# At2g13440 (Glucose-inhibited division family A protein) in Arabidopsis thaliana [AT2G13440]

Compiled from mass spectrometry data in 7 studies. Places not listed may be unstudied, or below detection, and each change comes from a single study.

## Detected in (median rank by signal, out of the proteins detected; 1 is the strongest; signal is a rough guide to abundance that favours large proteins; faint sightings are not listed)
* shoot | no. 2400 of 3700 (1 study)
* seedling | no. 3500 of 6000 (4 studies, 2200 to 4300)

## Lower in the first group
* Arabidopsis thaliana Col-0 plants; carbon starvation vs control with carbon: 14× (n=4)
* Arabidopsis thaliana Col-0 plants; nitrogen starvation vs control with nitrogen: 13× (n=4)
* Arabidopsis thaliana plants; carbon starvation vs control with carbon, in atg5 knockout: 160× (n=4)
* Arabidopsis thaliana plants; nitrogen starvation vs control with nitrogen, in atg5 knockout: quantified only in atg5 control (n=4); this study has 2 more such comparisons

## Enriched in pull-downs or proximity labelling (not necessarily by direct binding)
* anti-HA pull-downs from mitochondria purified from Arabidopsis thaliana; mtIF3-HA pull-down vs wild-type control pull-down: quantified only in mtIF3-HA (n=2)